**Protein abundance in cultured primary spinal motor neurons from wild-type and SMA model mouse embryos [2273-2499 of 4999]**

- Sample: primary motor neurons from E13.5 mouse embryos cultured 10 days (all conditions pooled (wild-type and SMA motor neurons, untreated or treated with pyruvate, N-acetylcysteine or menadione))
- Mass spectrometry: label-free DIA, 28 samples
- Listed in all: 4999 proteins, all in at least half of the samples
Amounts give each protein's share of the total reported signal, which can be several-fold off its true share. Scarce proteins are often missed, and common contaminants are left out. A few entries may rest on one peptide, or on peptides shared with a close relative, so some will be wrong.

2273. Eif2a (Eukaryotic translation initiation factor 2A): 58 ppm
2274. Chmp2a (Charged multivesicular body protein 2a): 58 ppm
2275. Luc7l (Putative RNA-binding protein Luc7-like 1): 58 ppm
2276. Mrps18c (Small ribosomal subunit protein bS18m): 58 ppm
2277. Kif1b (Kinesin-like protein KIF1B): 58 ppm
2278. Lnpk (Endoplasmic reticulum junction formation protein lunapark): 58 ppm
2279. Cluh (Clustered mitochondria protein homolog): 58 ppm
2280. Ndufaf2 (NADH dehydrogenase [ubiquinone] 1 alpha subcomplex assembly factor 2): 58 ppm
2281. Hsd17b7 (3-keto-steroid reductase/17-beta-hydroxysteroid dehydrogenase 7): 58 ppm
2282. Fkbp8 (Peptidyl-prolyl cis-trans isomerase FKBP8): 58 ppm
2283. Rab3b (Ras-related protein Rab-3B): 58 ppm
2284. Ybx3 (Y-box-binding protein 3): 58 ppm
2285. Gripap1 (GRIP1-associated protein 1): 58 ppm
2286. Rab9b (Ras-related protein Rab-9B): 58 ppm
2287. Gfm1 (Elongation factor G, mitochondrial): 58 ppm
2288. Naga (Alpha-N-acetylgalactosaminidase): 58 ppm
2289. Pbdc1 (Protein PBDC1): 58 ppm
2290. Osbp (Oxysterol-binding protein 1): 58 ppm
2291. Wdfy3 (WD repeat and FYVE domain-containing protein 3): 57 ppm
2292. Srsf10 (Serine/arginine-rich splicing factor 10): 57 ppm
2293. Jagn1 (Protein jagunal homolog 1): 57 ppm
2294. Nes (Nestin): 57 ppm
2295. Commd7 (COMM domain-containing protein 7): 57 ppm
2296. Vamp4 (Vesicle-associated membrane protein 4): 57 ppm
2297. Cadm1 (Cell adhesion molecule 1): 57 ppm
2298. Tubg2 (Tubulin gamma-2 chain): 57 ppm
2299. Oxsr1 (Serine/threonine-protein kinase OSR1): 57 ppm
2300. Sulf2 (Extracellular sulfatase Sulf-2): 57 ppm
2301. Vps52 (Vacuolar protein sorting-associated protein 52 homolog): 57 ppm
2302. Rdh13 (Retinol dehydrogenase 13): 57 ppm
2303. Sugp2 (SURP and G-patch domain-containing protein 2): 57 ppm
2304. Pym1 (Partner of Y14 and mago): 57 ppm
2305. Tra2a (Transformer-2 protein homolog alpha): 57 ppm
2306. Bckdha (2-oxoisovalerate dehydrogenase subunit alpha, mitochondrial): 57 ppm
2307. Hdhd3 (Haloacid dehalogenase-like hydrolase domain-containing protein 3): 57 ppm
2308. Ptprm (Receptor-type tyrosine-protein phosphatase mu): 57 ppm, seen in 26 of 28
2309. Snta1 (Alpha-1-syntrophin): 57 ppm
2310. Tnpo2 (Transportin-2): 57 ppm
2311. Ptgr2 (Prostaglandin reductase 2): 57 ppm
2312. Ccdc47 (PAT complex subunit CCDC47): 57 ppm
2313. Wdfy1 (WD repeat and FYVE domain-containing protein 1): 57 ppm
2314. Trappc4 (Trafficking protein particle complex subunit 4): 57 ppm
2315. Mras (Ras-related protein M-Ras): 57 ppm
2316. Arfgap1 (ADP-ribosylation factor GTPase-activating protein 1): 57 ppm
2317. Cand2 (Cullin-associated NEDD8-dissociated protein 2): 57 ppm, seen in 25 of 28
2318. Spcs2 (Signal peptidase complex subunit 2): 57 ppm
2319. Smap1 (Stromal membrane-associated protein 1): 57 ppm
2320. Pitpnm1 (Membrane-associated phosphatidylinositol transfer protein 1): 57 ppm
2321. Eif4g3 (Eukaryotic translation initiation factor 4 gamma 3): 57 ppm
2322. Trappc2 (Trafficking protein particle complex subunit 2): 56 ppm
2323. Kif21b (Kinesin-like protein KIF21B): 56 ppm
2324. Smpd3 (Sphingomyelin phosphodiesterase 3): 56 ppm
2325. Ca3 (Carbonic anhydrase 3): 56 ppm, seen in 25 of 28
2326. Exog (Nuclease EXOG, mitochondrial): 56 ppm
2327. Mrpl2 (Large ribosomal subunit protein uL2m): 56 ppm
2328. Dap3 (Small ribosomal subunit protein mS29): 56 ppm
2329. Gmds (GDP-mannose 4,6 dehydratase): 56 ppm
2330. Asap2 (Arf-GAP with SH3 domain, ANK repeat and PH domain-containing protein 2): 56 ppm
2331. Cpne1 (Copine-1): 56 ppm
2332. Dab2ip (Disabled homolog 2-interacting protein): 56 ppm
2333. Exoc8 (Exocyst complex component 8): 56 ppm
2334. Fam241b (Protein FAM241B): 56 ppm
2335. Wnk1 (Serine/threonine-protein kinase WNK1): 56 ppm
2336. Scai (Protein SCAI): 56 ppm
2337. Them4 (Acyl-coenzyme A thioesterase THEM4): 56 ppm
2338. Znf326 (DBIRD complex subunit ZNF326): 56 ppm
2339. Hccs (Holocytochrome c-type synthase): 56 ppm
2340. Synpr (Synaptoporin): 56 ppm
2341. Ago1 (Protein argonaute-1): 56 ppm
2342. Nf1 (Neurofibromin): 56 ppm
2343. Dusp3 (Dual specificity protein phosphatase 3): 56 ppm
2344. Trim32 (E3 ubiquitin-protein ligase TRIM32): 56 ppm
2345. Eef1akmt1 (EEF1A lysine methyltransferase 1): 56 ppm
2346. Vps51 (Vacuolar protein sorting-associated protein 51 homolog): 56 ppm
2347. Psme3 (Proteasome activator complex subunit 3): 56 ppm
2348. Slc7a1 (High affinity cationic amino acid transporter 1): 56 ppm
2349. Dtd1 (D-aminoacyl-tRNA deacylase 1): 56 ppm
2350. Fam98a (Protein FAM98A): 56 ppm
2351. Dynlt3 (Dynein light chain Tctex-type 3): 56 ppm
2352. Serinc1 (Serine incorporator 1): 56 ppm
2353. Rragc (Ras-related GTP-binding protein C): 55 ppm
2354. Stard10 (START domain-containing protein 10): 55 ppm
2355. Eif5b (Eukaryotic translation initiation factor 5B): 55 ppm
2356. Dync1i1 (Cytoplasmic dynein 1 intermediate chain 1): 55 ppm
2357. Faf1 (FAS-associated factor 1): 55 ppm
2358. Svop (Synaptic vesicle 2-related protein): 55 ppm
2359. Iqsec1 (IQ motif and SEC7 domain-containing protein 1): 55 ppm
2360. Tars3 (Threonine--tRNA ligase 2, cytoplasmic): 55 ppm
2361. Gnb4 (Guanine nucleotide-binding protein subunit beta-4): 55 ppm
2362. Ntrk2 (BDNF/NT-3 growth factors receptor): 55 ppm
2363. Ttyh3 (Protein tweety homolog 3): 55 ppm
2364. Hid1 (Protein HID1): 55 ppm
2365. Fxr1 (RNA-binding protein FXR1): 55 ppm
2366. Amz2 (Archaemetzincin-2): 55 ppm
2367. Tbc1d13 (TBC1 domain family member 13): 55 ppm
2368. Sumo1 (Small ubiquitin-related modifier 1): 55 ppm
2369. Grip1 (Glutamate receptor-interacting protein 1): 55 ppm
2370. Gde1 (Glycerophosphodiester phosphodiesterase 1): 55 ppm
2371. Vps36 (Vacuolar protein-sorting-associated protein 36): 55 ppm
2372. Sin3a (Paired amphipathic helix protein Sin3a): 55 ppm
2373. L3hypdh (Trans-L-3-hydroxyproline dehydratase): 55 ppm
2374. Sart3 (Spliceosome associated factor 3, U4/U6 recycling protein): 55 ppm
2375. Iglon5 (IgLON family member 5): 55 ppm
2376. Nrp1 (Neuropilin-1): 55 ppm
2377. Smg1 (Serine/threonine-protein kinase SMG1): 55 ppm
2378. Hsd17b8 ((3R)-3-hydroxyacyl-CoA dehydrogenase): 55 ppm
2379. Commd3 (COMM domain-containing protein 3): 55 ppm
2380. Myo1b (Unconventional myosin-Ib): 55 ppm
2381. Dnajb12 (DnaJ homolog subfamily B member 12): 55 ppm
2382. Sap18 (Histone deacetylase complex subunit SAP18): 55 ppm
2383. Eps15 (Epidermal growth factor receptor substrate 15): 55 ppm
2384. Fyttd1 (UAP56-interacting factor): 55 ppm
2385. Khdrbs3 (KH domain-containing, RNA-binding, signal transduction-associated protein 3): 55 ppm
2386. Rab33a (Ras-related protein Rab-33A): 55 ppm
2387. Scn3b (Sodium channel regulatory subunit beta-3): 55 ppm
2388. Dnajc3 (DnaJ homolog subfamily C member 3): 55 ppm
2389. Selenof (Selenoprotein F): 55 ppm
2390. Snx16 (Sorting nexin-16): 55 ppm
2391. Mecr (Enoyl-[acyl-carrier-protein] reductase, mitochondrial): 55 ppm
2392. Dctn6 (Dynactin subunit 6): 54 ppm
2393. Pip4k2a (Phosphatidylinositol 5-phosphate 4-kinase type-2 alpha): 54 ppm
2394. Snrnp40 (U5 small nuclear ribonucleoprotein 40 kDa protein): 54 ppm
2395. Exoc1 (Exocyst complex component 1): 54 ppm
2396. Ocrl (Inositol polyphosphate 5-phosphatase OCRL): 54 ppm
2397. Pbxip1 (Pre-B-cell leukemia transcription factor-interacting protein 1): 54 ppm
2398. Rap1gap (Rap1 GTPase-activating protein 1): 54 ppm
2399. Spcs3 (Signal peptidase complex subunit 3): 54 ppm
2400. Ablim1 (Actin-binding LIM protein 1): 54 ppm
2401. Mrpl45 (Large ribosomal subunit protein mL45): 54 ppm
2402. Ppih (Peptidyl-prolyl cis-trans isomerase H): 54 ppm, seen in 27 of 28
2403. Serpinb6 (Serpin B6): 54 ppm
2404. Myl6b (Myosin light chain 6B): 54 ppm, seen in 16 of 28
2405. Xpo7 (Exportin-7): 54 ppm
2406. Scn2a (Sodium channel protein type 2 subunit alpha): 54 ppm
2407. Pgpep1 (Pyroglutamyl-peptidase 1): 54 ppm
2408. Tcaf1 (TRPM8 channel-associated factor 1): 54 ppm
2409. Mrpl9 (Large ribosomal subunit protein bL9m): 54 ppm
2410. Snf8 (Vacuolar-sorting protein SNF8): 54 ppm
2411. Agpat1 (1-acyl-sn-glycerol-3-phosphate acyltransferase alpha): 54 ppm
2412. Pla2g7 (Platelet-activating factor acetylhydrolase): 54 ppm
2413. Tmem106b (Transmembrane protein 106B): 54 ppm
2414. Rufy1 (RUN and FYVE domain-containing protein 1): 54 ppm
2415. Nadk2 (NAD kinase 2, mitochondrial): 54 ppm
2416. Mrps22 (Small ribosomal subunit protein mS22): 54 ppm
2417. Eipr1 (EARP and GARP complex-interacting protein 1): 53 ppm
2418. Cog7 (Conserved oligomeric Golgi complex subunit 7): 53 ppm
2419. Sgtb (Small glutamine-rich tetratricopeptide repeat-containing protein beta): 53 ppm
2420. Mpi (Mannose-6-phosphate isomerase): 53 ppm
2421. Mogs (Mannosyl-oligosaccharide glucosidase): 53 ppm
2422. Gclc (Glutamate--cysteine ligase catalytic subunit): 53 ppm
2423. Wdr44 (WD repeat-containing protein 44): 53 ppm
2424. Tial1 (Nucleolysin TIAR): 53 ppm
2425. Vac14 (Protein VAC14 homolog): 53 ppm
2426. Mta2 (Metastasis-associated protein MTA2): 53 ppm
2427. Ube4a (Ubiquitin conjugation factor E4 A): 53 ppm
2428. Romo1 (Reactive oxygen species modulator 1): 53 ppm, seen in 27 of 28
2429. Raf1 (RAF proto-oncogene serine/threonine-protein kinase): 53 ppm
2430. Clpx (ATP-dependent clpX-like chaperone, mitochondrial): 53 ppm
2431. Ppp1r2 (Protein phosphatase inhibitor 2): 53 ppm
2432. Rdh14 (Retinol dehydrogenase 14): 53 ppm
2433. Htra2 (Serine protease HTRA2, mitochondrial): 53 ppm
2434. Itm2c (Integral membrane protein 2C): 53 ppm
2435. Ubxn7 (UBX domain-containing protein 7): 53 ppm
2436. Tspan18 (Tetraspanin-18): 53 ppm, seen in 23 of 28
2437. Tbc1d24 (TBC1 domain family member 24): 53 ppm
2438. Mrpl53 (Large ribosomal subunit protein mL53): 53 ppm
2439. Cpd (Carboxypeptidase D): 53 ppm
2440. Hagh (Hydroxyacylglutathione hydrolase, mitochondrial): 53 ppm
2441. Sv2b (Synaptic vesicle glycoprotein 2B): 53 ppm
2442. Mrpl11 (Large ribosomal subunit protein uL11m): 53 ppm
2443. Stoml2 (Stomatin-like protein 2, mitochondrial): 53 ppm
2444. Naa25 (N-alpha-acetyltransferase 25, NatB auxiliary subunit): 53 ppm
2445. Ggh (Gamma-glutamyl hydrolase): 53 ppm
2446. Chid1 (Chitinase domain-containing protein 1): 53 ppm
2447. Pdlim4 (PDZ and LIM domain protein 4): 53 ppm
2448. Hsdl2 (Hydroxysteroid dehydrogenase-like protein 2): 53 ppm
2449. Sult4a1 (Sulfotransferase 4A1): 53 ppm
2450. Cmpk2 (UMP-CMP kinase 2, mitochondrial): 52 ppm
2451. Ctps2 (CTP synthase 2): 52 ppm
2452. Dyrk1a (Dual specificity tyrosine-phosphorylation-regulated kinase 1A): 52 ppm
2453. Mrpl13 (Large ribosomal subunit protein uL13m): 52 ppm
2454. Rundc3a (RUN domain-containing protein 3A): 52 ppm
2455. Ap1s1 (AP-1 complex subunit sigma-1A): 52 ppm
2456. Ttyh1 (Protein tweety homolog 1): 52 ppm
2457. Col18a1 (Collagen alpha-1(XVIII) chain): 52 ppm
2458. Dysf (Dysferlin): 52 ppm
2459. Myadm (Myeloid-associated differentiation marker): 52 ppm
2460. Fmr1 (Fragile X messenger ribonucleoprotein 1): 52 ppm
2461. Celf6 (CUGBP Elav-like family member 6): 52 ppm
2462. Trappc2l (Trafficking protein particle complex subunit 2-like protein): 52 ppm
2463. Msmo1 (Methylsterol monooxygenase 1): 52 ppm
2464. Dnajc10 (DnaJ homolog subfamily C member 10): 52 ppm
2465. Pip4k2b (Phosphatidylinositol 5-phosphate 4-kinase type-2 beta): 52 ppm
2466. Cpne2 (Copine-2): 52 ppm
2467. Papss1 (Bifunctional 3'-phosphoadenosine 5'-phosphosulfate synthase 1): 52 ppm
2468. Polr2h (DNA-directed RNA polymerases I, II, and III subunit RPABC3): 52 ppm
2469. Agps (Alkyldihydroxyacetonephosphate synthase, peroxisomal): 52 ppm
2470. Mybbp1a (Myb-binding protein 1A): 52 ppm
2471. Pitpnc1 (Cytoplasmic phosphatidylinositol transfer protein 1): 52 ppm
2472. Dohh (Deoxyhypusine hydroxylase): 52 ppm, seen in 26 of 28
2473. Cul1 (Cullin-1): 52 ppm
2474. Mrps28 (Small ribosomal subunit protein bS1m): 52 ppm
2475. Pgm3 (Phosphoacetylglucosamine mutase): 52 ppm
2476. Hmox2 (Heme oxygenase 2): 52 ppm
2477. Ptprs (Receptor-type tyrosine-protein phosphatase S): 52 ppm
2478. Cdc23 (Cell division cycle protein 23 homolog): 52 ppm
2479. Ccdc25 (Coiled-coil domain-containing protein 25): 52 ppm
2480. Sec23b (Protein transport protein Sec23B): 52 ppm
2481. Dpp8 (Dipeptidyl peptidase 8): 52 ppm
2482. Mtor (Serine/threonine-protein kinase mTOR): 52 ppm
2483. Pde12 (2',5'-phosphodiesterase 12): 52 ppm
2484. Ca2 (Carbonic anhydrase 2): 52 ppm
2485. Synrg (Synergin gamma): 52 ppm
2486. Kif3b (Kinesin-like protein KIF3B): 52 ppm
2487. Slc25a17 (Peroxisomal membrane protein PMP34): 52 ppm
2488. Mccc1 (Methylcrotonoyl-CoA carboxylase subunit alpha, mitochondrial): 52 ppm
2489. Tjp1 (Tight junction protein 1): 52 ppm
2490. Ric8a (Chaperone Ric-8A): 51 ppm
2491. Cpsf7 (Cleavage and polyadenylation specificity factor subunit 7): 51 ppm
2492. Podxl (Podocalyxin): 51 ppm
2493. Sgpl1 (Sphingosine-1-phosphate lyase 1): 51 ppm
2494. Dhcr24 (Delta(24)-sterol reductase): 51 ppm
2495. Bcr (Breakpoint cluster region protein): 51 ppm
2496. Btf3 (Transcription factor BTF3): 51 ppm
2497. Nucb2 (Nucleobindin-2): 51 ppm
2498. Trappc6b (Trafficking protein particle complex subunit 6B): 51 ppm
2499. Hook3 (Protein Hook homolog 3): 51 ppm